## Cytochrome P450 family 4 subfamily V member 2 (CYP4V2), Sus scrofa [A0A287B1J6]

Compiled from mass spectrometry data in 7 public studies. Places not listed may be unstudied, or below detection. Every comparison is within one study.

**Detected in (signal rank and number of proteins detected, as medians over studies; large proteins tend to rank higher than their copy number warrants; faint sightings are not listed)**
- lung: rank 2400 of 6100 (1 study)
- anterior pituitary cells: rank 2700 of 6400 (1 study)
- liver: rank 2200 of 3700 (2 studies, 760 to 3700)
- lung: rank 3200 of 4600 (1 study)

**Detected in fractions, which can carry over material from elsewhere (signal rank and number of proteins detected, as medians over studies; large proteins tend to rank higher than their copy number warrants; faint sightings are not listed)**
- liver, microsomes: rank 420 of 1800 (1 study)

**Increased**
- 360 days vs 60 days of age, in backfat of Ningxiang barrow pigs: 1.4× (n=3)